== Arabidopsis thaliana Stearoyl-[acyl-carrier-protein] 9-desaturase 5, chloroplastic (S-ACP-DES5) ==

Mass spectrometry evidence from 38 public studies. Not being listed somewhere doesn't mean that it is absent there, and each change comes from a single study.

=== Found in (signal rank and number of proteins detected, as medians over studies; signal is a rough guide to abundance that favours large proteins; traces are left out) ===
- seed  #640 of 7800 (1 study)
- cell suspension culture  #1200 of 4800 (1 study)
- whole plant  #1400 of 4900 (3 studies, 1200 to 1500)
- embryo  #880 of 1900 (1 study)
- root  #1800 of 5700 (6 studies, 1000 to 4100)
- seedling  #1800 of 4900 (12 studies, middle half 1500 to 2200)
- dry seed  #1500 of 2800 (1 study)
- leaf  #1700 of 3200 (3 studies, 1400 to 1800)
- cultured cells  #1900 of 3500 (3 studies, 290 to 1900)
- seedling (Arabidopsis thaliana with Actinacidiphila cocklensis)  #1600 of 2400 (1 study)
- seedling (Arabidopsis thaliana with Actinacidiphila bryophytorum)  #1600 of 2400 (1 study)
- mature pollen  #2100 of 3700 (1 study)
- rosette  #2400 of 4000 (2 studies, 1400 to 3500)
- shoot  #2500 of 4100 (4 studies, 1900 to 2600)
- leaf epidermis (Arabidopsis thaliana with Fusarium graminearum)  #2500 of 3600 (1 study)

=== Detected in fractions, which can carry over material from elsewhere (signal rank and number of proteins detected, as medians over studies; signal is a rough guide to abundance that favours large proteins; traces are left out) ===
- cell suspension culture, soluble fraction  #820 of 6000 (1 study)
- seed, monosomes  #1400 of 6300 (1 study)
- seed, polysomes  #1700 of 6400 (1 study)

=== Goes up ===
- YFP-AFP2 overexpression vs Col-0 wild type [dry seeds of Arabidopsis thaliana]: 1.9x (n=3)
- Cvi-0 vs Col-0, imbibed seeds, monosomal fraction [seeds of Arabidopsis thaliana accession Cvi-0 vs seeds of Arabidopsis thaliana accession Col-0]: 2.2x (n=3)
- Cvi-0 vs Col-0, imbibed seeds, polysomal fraction [seeds of Arabidopsis thaliana accession Cvi-0 vs seeds of Arabidopsis thaliana accession Col-0]: 2.1x (n=3)
- lincomycin vs untreated, in Col-0 [6-day-old Arabidopsis thaliana Col-0 seedlings]: 1.8x (n=3)
- lincomycin vs untreated, in gun1-102 mutant [6-day-old Arabidopsis thaliana gun1-102 mutant seedlings]: 2.1x (n=3)

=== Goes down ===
- phosphate vs phosphate-starved [Arabidopsis thaliana suspension cell cultures]: 1.7x (n=4)
- imbibed (48 h) vs freshly harvested seeds, polysomal fraction [seeds of Arabidopsis thaliana accession Col-0]: 3.7x (n=3)
- imbibed (48 h) vs after-ripened seeds, monosomal fraction [seeds of Arabidopsis thaliana accession Cvi-0]: 2.2x (n=3)
- carbon starvation vs control with carbon, in atg7 knockout [Arabidopsis thaliana plants]: 1.8x (n=4)

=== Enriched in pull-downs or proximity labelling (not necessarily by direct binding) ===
- Turbo-FMT pull-down vs Turbo-YFP pull-down [streptavidin pull-downs of biotinylated proteins from Arabidopsis thaliana seedlings]: 9x (n=3)